## Rattus norvegicus Mitochondrial ribonuclease P catalytic subunit (Prorp)

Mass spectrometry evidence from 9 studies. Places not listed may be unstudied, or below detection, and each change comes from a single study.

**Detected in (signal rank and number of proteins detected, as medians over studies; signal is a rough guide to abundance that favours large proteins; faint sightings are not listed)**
lung | #180 of 2700 (1 study)
skeletal muscle | #260 of 1700 (1 study)
spleen | #520 of 2600 (1 study)
heart | #2600 of 6400 (3 studies, 320 to 3000)
neurointermediate lobe of pituitary | #3400 of 7800 (1 study)
kidney | #2900 of 5400 (2 studies, 770 to 5000)
glomerulus | #3200 of 6200 (1 study)
cardiomyocytes | #3500 of 5500 (1 study)
heart primordium | #4200 of 7200 (1 study)
kidney tubules | #3900 of 5900 (1 study)
primitive heart tube | #4900 of 7100 (1 study)

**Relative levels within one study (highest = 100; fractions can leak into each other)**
lung 100, skeletal muscle 93, heart 74, testis 60, down to brain 3

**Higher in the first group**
membrane-enriched fraction of rat L6 myoblast cell line differentiated into myotubes; 7-day myotubes vs undifferentiated myoblasts: 1.5-fold (n=3)

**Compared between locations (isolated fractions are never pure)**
Rattus norvegicus; kidney vs lung: 3.8-fold lower (n=8, technical repeats)